**Proteome changes in whole Caenorhabditis elegans lacking ufd-3 compared with wild type [1-202 of 811]**

Whole worms carrying loss-of-function alleles of ufd-3 were compared with wild-type N2 worms. UFD-3, the homolog of mammalian PLAA, binds ubiquitin and works with the CDC-48/p97 segregase in protein turnover and membrane trafficking. The study links UFD-3 to the regulation of P-bodies, which are cytoplasmic RNA-protein granules.

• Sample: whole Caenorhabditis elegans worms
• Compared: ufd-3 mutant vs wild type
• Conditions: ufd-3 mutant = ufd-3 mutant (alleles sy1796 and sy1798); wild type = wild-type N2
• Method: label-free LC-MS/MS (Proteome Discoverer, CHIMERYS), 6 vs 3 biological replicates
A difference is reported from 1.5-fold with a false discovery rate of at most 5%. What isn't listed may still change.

Of 5990 proteins compared, 508 were higher and 303 lower in “ufd-3 mutant” than in “wild type”.

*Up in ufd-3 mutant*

| gene name | description | factor | replicates agreeing |
| --- | --- | --- | --- |
| skr-12 | Skp1-related protein | 18x | 6/6 |
| dsl-6 | Delta-like protein | 15x | 6/6 |
| tbb-6 | Tubulin beta chain | 12x | 6/6 |
| CELE_R03H10.1 | FBA_2 domain-containing protein | 10x | 3/3 |
| egl-27 | Egg-laying defective protein 27 | 9.9x | 6/6 |
| tag-353 | Ubiquitin-like domain-containing protein | 9x | 6/6 |
| nab-1 | Neurabin-1 | 8.9x | 6/6 |
| cpg-24 | Chondroitin ProteoGlycan | 8.7x | 6/6 |
| ptr-4 | SSD domain-containing protein | 8.1x | 6/6 |
| clec-266 | C-type lectin domain-containing protein | 7.8x | 6/6 |
| pes-2.1 | F-box domain-containing protein | 7.2x | 6/6 |
| B0353.1 | ASD2 domain-containing protein | 7.1x | 6/6 |
| CELE_F17E9.5 | DUF7087 domain-containing protein | 6.1x | 5/5 |
| mtre-1 | Uncharacterized protein mtre-1 | 6.1x | 6/6 |
| C32H11.4 | CUB_2 domain-containing protein | 6x | 5/5 |
| cht-1 | Probable endochitinase | 5.8x | 6/6 |
| CELE_Y60A3A.8 | FTH domain-containing protein | 5.8x | 6/6 |
| CELE_F15B10.3 | Skp1 domain-containing protein | 5.6x | 6/6 |
| CELE_R144.11 | DUF5683 domain-containing protein | 5.3x | 6/6 |
| ttr-50 | TransThyretin-Related family domain | 5.2x | 6/6 |
| CELE_T20F7.1 | C2H2-type domain-containing protein | 5.1x | 6/6 |
| C04F12.1 | Piwi domain-containing protein | 5x | 6/6 |
| hch-1 | Zinc metalloproteinase nas-34 | 5x | 6/6 |
| eri-7 | Enhanced RNAI (RNA interference) | 4.9x | 6/6 |
| hsp-16.1 | Heat shock protein Hsp-16.1/Hsp-16.11 | 4.6x | 6/6 |
| cut-3 | Cuticlin-3 | 4.4x | 6/6 |
| hsp-16.48 | Heat shock protein Hsp-16.48/Hsp-16.49 | 4.4x | 6/6 |
| mys-1 | Histone acetyltransferase Tip60 homolog | 4.4x | 6/6 |
| wrt-2 | WaRThog (Hedgehog-like family) | 4.4x | 6/6 |
| cpt-6 | Carn_acyltransf domain-containing protein | 4.3x | 6/6 |
| dpy-4 | Col_cuticle_N domain-containing protein | 4.3x | 6/6 |
| CELE_R03H10.2 | Transmembrane protein | 4.2x | 6/6 |
| lact-5 | Beta-lactamase domain-containing protein | 4.2x | 6/6 |
| zfp-1 | Zinc finger protein zfp-1 | 4.2x | 6/6 |
| C01G6.3 | Lipoprotein | 4.2x | 6/6 |
| ora-1 | Onchocerca Related Antigen family | 4.1x | 6/6 |
| C01A2.2 | Uncharacterized protein | 4x | 6/6 |
| C09F9.2 | EGF-like domain-containing protein | 4x | 6/6 |
| amx-1 | Lysine-specific histone demethylase 1B homolog | 3.8x | 6/6 |
| igcm-3 | ImmunoGlobulin-like Cell adhesion Molecule family | 3.8x | 6/6 |
| egl-18 | Putative transcription factor egl-18 | 3.8x | 6/6 |
| tag-342 | Uncharacterized protein | 3.8x | 6/6 |
| CELE_F53H1.3 | UDENN domain-containing protein | 3.7x | 6/6 |
| pqe-1 | Putative RNA exonuclease pqe-1 | 3.7x | 6/6 |
| abts-4 | Anion transporter ABTS-4a | 3.7x | 6/6 |
| lin-14 | Protein lin-14 | 3.6x | 6/6 |
| xrep-4 | F-box domain-containing protein | 3.6x | 6/6 |
| lin-15B | Protein lin-15B | 3.6x | 6/6 |
| CELE_F16H6.10 | FTH domain-containing protein | 3.6x | 6/6 |
| src-1 | Tyrosine protein-kinase src-1 | 3.5x | 6/6 |
| R11F4.1 | Probable glycerol kinase | 3.5x | 6/6 |
| magi-1 | MAGI (Membrane Associated Guanylate kinase Inverted) homolog | 3.5x | 6/6 |
| acs-3 | Long-chain-fatty-acid--CoA ligase | 3.4x | 6/6 |
| C31H2.4 | Putative protein C31H2.4 | 3.4x | 5/5 |
| syd-2 | Liprin-alpha | 3.4x | 6/6 |
| inx-3 | Innexin-3 | 3.4x | 6/6 |
| chd-1 | DNA helicase | 3.4x | 6/6 |
| mab-20 | Semaphorin-2A | 3.4x | 6/6 |
| hrpu-1 | B30.2/SPRY domain-containing protein | 3.4x | 6/6 |
| utx-1 | JmjC domain-containing protein | 3.3x | 6/6 |
| attf-4 | AT hook-containing protein attf-4 | 3.3x | 6/6 |
| ugt-57 | glucuronosyltransferase | 3.3x | 6/6 |
| soap-1 | Sorting Of Apical Proteins | 3.3x | 6/6 |
| taf-6.1 | TAF domain-containing protein | 3.2x | 6/6 |
| CELE_F16B12.6 | AAA domain-containing protein | 3.2x | 6/6 |
| C06B8.2 | Nucleotid_trans domain-containing protein | 3.2x | 6/6 |
| rsp-7 | Probable splicing factor, arginine/serine-rich 7 | 3.2x | 6/6 |
| cytb-5.1 | Cytochrome b5 heme-binding domain-containing protein | 3.2x | 6/6 |
| set-26 | Histone-lysine N-methyltransferase set-26 | 3.1x | 6/6 |
| CELE_F15B9.8 | Beta/gamma crystallin 'Greek key' domain-containing protein | 3.1x | 6/6 |
| prpf-4 | Serine/threonine-protein kinase PRP4 homolog | 3.1x | 6/6 |
| cav-1 | Caveolin-1 | 3.1x | 6/6 |
| snfc-5 | SNF chromatin remodeling Complex component | 3x | 6/6 |
| pigv-1 | GPI mannosyltransferase pigv-1 | 3x | 6/6 |
| B0303.14 | Uncharacterized protein B0303.14 | 3x | 6/6 |
| acs-16 | AMP-binding domain-containing protein | 3x | 6/6 |
| xnp-1 | Transcriptional regulator ATRX homolog | 3x | 6/6 |
| cam-1 | Tyrosine-protein kinase receptor cam-1 | 3x | 6/6 |
| cec-4 | Chromo domain-containing protein cec-4 | 3x | 6/6 |
| mnat-1 | CDK-activating kinase assembly factor MAT1 | 2.9x | 6/6 |
| tebp-2 | Double-strand telomeric DNA-binding proteins 2 | 2.9x | 6/6 |
| C50D2.1 | Peptidase S1 domain-containing protein | 2.9x | 6/6 |
| cbp-1 | Protein cbp-1 | 2.9x | 6/6 |
| XG314 | DM13 domain-containing protein | 2.9x | 6/6 |
| sgn-1 | SarcoGlycaN | 2.9x | 3/3 |
| aip-1 | Arsenite Inducible Protein | 2.9x | 6/6 |
| wrt-1 | Warthog protein 1 | 2.9x | 6/6 |
| frm-2 | Moesin/ezrin/radixin homolog 1 | 2.8x | 6/6 |
| CELE_Y41C4A.32 | WD_REPEATS_REGION domain-containing protein | 2.8x | 6/6 |
| CELE_T05A7.1 | Uncharacterized protein | 2.8x | 6/6 |
| brf-1 | B-related factor 1 | 2.8x | 6/6 |
| nhr-45 | Nuclear Hormone Receptor family | 2.8x | 6/6 |
| kle-2 | Condensin-2 complex subunit kle-2 | 2.8x | 6/6 |
| mnp-1 | Matrix non-peptidase homolog 1 | 2.8x | 6/6 |
| capg-2 | CAP-G condensin subunit | 2.8x | 6/6 |
| CELE_F53B3.5 | Conserved plasma membrane protein | 2.8x | 6/6 |

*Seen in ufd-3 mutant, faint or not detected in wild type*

| gene | name | replicates detected |
| --- | --- | --- |
| CELE_T01G1.4 | Alkyl transferase | 6/6 |
| cec-8 | Chromo domain-containing protein | 5/6 |
| wac-1.1 | WW domain-containing protein | 6/6 |
| skr-10 | Skp1-related protein | 6/6 |
| ddn-1 | Downstream of Daf-Nineteen | 6/6 |
| hinf-1 | HIstone Nuclear Factor p (P) homolog | 6/6 |
| CELE_R05F9.9 | MSP domain-containing protein | 6/6 |
| crh-2 | CREB homolog crh-2 | 5/6 |
| eol-1 | Decapping nuclease | 6/6 |
| ztf-18 | C2H2-type domain-containing protein | 6/6 |
| CELE_Y41D4B.6 | Secreted protein | 6/6 |

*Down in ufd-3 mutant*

| gene name | protein name | factor | replicates agreeing |
| --- | --- | --- | --- |
| ufd-3 | Ubiquitin fusion degradation protein 3 homolog | 32x | 6/6 |
| nlp-26 | Neuropeptide-Like Protein | 8.1x | 6/6 |
| CELE_K11H12.4 | CUB_2 domain-containing protein | 6.1x | 2/2 |
| CELE_Y26E6A.3 | Methyltransferase-like 26 | 6x | 6/6 |
| asp-14 | Peptidase A1 domain-containing protein | 5.8x | 6/6 |
| apc-2 | Anaphase-promoting complex subunit 2 | 5.2x | 6/6 |
| CELE_T13F3.6 | DUF19 domain-containing protein | 5.2x | 6/6 |
| CELE_F35C11.5 | Phospholipase A2 | 4.2x | 6/6 |
| CELE_Y79H2A.2 | MARVEL domain-containing protein | 4.2x | 6/6 |
| col-38 | Cuticle collagen 38 | 4.2x | 4/4 |
| CELE_T25G3.3 | 60S ribosomal export protein NMD3 | 4.1x | 6/6 |
| cpt-5 | Carn_acyltransf domain-containing protein | 4.1x | 6/6 |
| pmp-4 | Peroxisomal Membrane Protein related | 4.1x | 6/6 |
| C36C5.5 | DUF19 domain-containing protein | 3.9x | 6/6 |
| aars-1 | Alanine--tRNA ligase, mitochondrial | 3.8x | 6/6 |
| aph-1 | Gamma-secretase subunit aph-1 | 3.8x | 3/3 |
| cpr-5 | Cathepsin B-like cysteine proteinase 5 | 3.7x | 6/6 |
| C26B2.7 | Cytochrome c oxidase assembly protein COX20, mitochondrial | 3.7x | 6/6 |
| CELE_Y67H2A.7 | Peptidase_M3 domain-containing protein | 3.6x | 6/6 |
| C50F4.12 | Transcription termination factor 3, mitochondrial | 3.6x | 6/6 |
| ugt-26 | UDP-glucuronosyltransferase | 3.5x | 6/6 |
| pgp-6 | p-GlycoProtein related | 3.5x | 6/6 |
| CELE_Y62H9A.4 | DUF4362 domain-containing protein | 3.3x | 5/5 |
| nspg-13 | Nematode Specific Peptide family | 3.3x | 6/6 |
| acs-2 | Fatty Acid CoA Synthetase family | 3.3x | 3/3 |
| hsf-1 | Heat shock transcription factor hsf-1 | 3.3x | 6/6 |
| cyp-35a3 | CYtochrome P450 family | 3.3x | 6/6 |
| CELE_ZK1025.3 | Methyltransf_21 domain-containing protein | 3.2x | 3/3 |
| CELE_T22B3.3 | Major sperm protein | 3.1x | 5/5 |
| CELE_T25B2.2 | Uncharacterized protein | 3.1x | 6/6 |
| gpx-7 | Glutathione peroxidase | 3.1x | 6/6 |
| R12E2.11 | Orotate phosphoribosyltransferase | 3x | 6/6 |
| nmad-1 | DNA N6-methyl adenine demethylase | 3x | 6/6 |
| CELE_F45D11.14 | AAA domain-containing protein | 3x | 6/6 |
| sdz-24 | OB domain-containing protein | 3x | 6/6 |
| tmem-24 | TMEM (Human TransMEMbrane protein) homolog | 3x | 6/6 |
| cat-4 | GTP cyclohydrolase 1 | 2.9x | 6/6 |
| fbxa-72 | FTH domain-containing protein | 2.7x | 6/6 |
| msra-1 | peptide-methionine (S)-S-oxide reductase | 2.7x | 6/6 |
| cyp-34a8 | CYtochrome P450 family | 2.7x | 6/6 |
| C05D11.5 | Putative hydroxypyruvate isomerase | 2.7x | 6/6 |
| C17H12.8 | CUB_2 domain-containing protein | 2.6x | 6/6 |
| lys-8 | LYSozyme | 2.6x | 6/6 |
| clec-10 | C-type LECtin | 2.6x | 6/6 |
| ugt-29 | glucuronosyltransferase | 2.6x | 6/6 |
| grd-13 | GRounDhog (Hedgehog-like family) | 2.6x | 6/6 |
| fbxc-50 | F-box C protein | 2.6x | 6/6 |
| ipla-7 | PNPLA domain-containing protein | 2.6x | 6/6 |
| col-175 | Col_cuticle_N domain-containing protein | 2.5x | 6/6 |
| haf-6 | HAlF transporter (PGP related) | 2.5x | 6/6 |
| xpd-1 | General transcription and DNA repair factor IIH helicase subunit XPD | 2.5x | 6/6 |
| cpr-4 | Cathepsin B-like cysteine proteinase 4 | 2.5x | 6/6 |
| C14B1.9 | CPG4 domain-containing protein | 2.5x | 4/4 |
| pho-13 | Intestinal acid PHOsphatase | 2.4x | 5/5 |
| hbs-1 | Tr-type G domain-containing protein | 2.4x | 6/6 |
| CELE_F28H7.3 | Lipase_3 domain-containing protein | 2.4x | 6/6 |
| CELE_F08F3.4 | Epimerase domain-containing protein | 2.4x | 6/6 |
| mrps-35 | MRP-S28 domain-containing protein | 2.4x | 6/6 |
| CELE_Y65A5A.2 | Glycoprotein | 2.4x | 5/5 |
| moag-4 | Modifier of protein aggregation 4 | 2.3x | 6/6 |
| CELE_F56D5.6 | FK506-binding protein 5-like | 2.3x | 6/6 |
| C10C5.3 | N-acyl-aliphatic-L-amino acid amidohydrolase | 2.3x | 6/6 |
| CELE_R02F2.7 | Myb-binding protein 1A-like protein | 2.3x | 6/6 |
| pho-1 | Intestinal acid phosphatase | 2.3x | 6/6 |
| cyp-34a9 | CYtochrome P450 family | 2.3x | 6/6 |
| fipr-21 | FIP (Fungus-Induced Protein) Related | 2.3x | 6/6 |
| smg-8 | Nonsense-mediated mRNA decay factor SMG8 | 2.3x | 6/6 |
| eppl-1 | Ethanolamine-phosphate phospho-lyase homolog 1 | 2.2x | 6/6 |
| cpz-2 | cathepsin X | 2.2x | 6/6 |
| gst-28 | Glutathione S-Transferase | 2.2x | 6/6 |
| R05D3.6 | Putative ATP synthase subunit epsilon, mitochondrial | 2.2x | 6/6 |
| skr-8 | Skp1-related protein | 2.2x | 6/6 |
| CELE_H28G03.2 | WW domain-binding protein 11 | 2.2x | 6/6 |
| semo-1 | SELENBP1 ortholog with Methanethiol Oxidase activity | 2.2x | 6/6 |
| CELE_F32D8.12 | FAD-binding PCMH-type domain-containing protein | 2.2x | 6/6 |
| aagr-1 | P-type domain-containing protein | 2.2x | 6/6 |
| hach-1 | 3-hydroxyisobutyryl-CoA hydrolase, mitochondrial | 2.1x | 6/6 |
| syx-16 | t-SNARE coiled-coil homology domain-containing protein | 2.1x | 6/6 |
| syp-2 | Biogenesis of lysosome-related organelles complex 1 subunit 1 | 2.1x | 6/6 |
| C23H5.8 | Reelin domain-containing protein | 2.1x | 6/6 |
| clec-160 | C-type lectin domain-containing protein 160 | 2.1x | 3/3 |
| grd-5 | Ground-like domain-containing protein | 2.1x | 6/6 |
| CELE_Y50D4A.1 | Fanconi-associated nuclease | 2.1x | 6/6 |
| CELE_T07D3.9 | HotDog ACOT-type domain-containing protein | 2.1x | 6/6 |
| ZK512.7 | Uncharacterized protein ZK512.7 | 2.1x | 6/6 |
| inx-8 | Innexin-8 | 2.1x | 6/6 |
| CELE_F02E8.4 | Non-specific serine/threonine protein kinase | 2.1x | 6/6 |
| rig-4 | Protein sidekick homolog | 2.1x | 6/6 |
| dph-2 | 2-(3-amino-3-carboxypropyl)histidine synthase subunit 2 | 2.1x | 6/6 |
| lpd-2 | LiPid Depleted | 2x | 6/6 |
| CELE_F52G2.3 | RSD-2 domain-containing protein | 2x | 6/6 |
| CELE_Y62H9A.3 | Candidate secreted effector protein | 2x | 6/6 |
| C41G11.1 | Metallophos domain-containing protein | 2x | 6/6 |
| znf-593 | Zinc finger protein 593 homolog | 2x | 6/6 |
| ppat-1 | Amidophosphoribosyltransferase | 2x | 6/6 |

UFD-3 itself falls about 32-fold, consistently across all six mutant replicates. Raised proteins include Skp1-related and F-box proteins of ubiquitin ligase complexes and the small heat-shock proteins HSP-16.1 and HSP-16.48. In whole animals, some changes, such as those in cuticle proteins and major sperm proteins, may reflect shifts in development or germline rather than direct effects of UFD-3.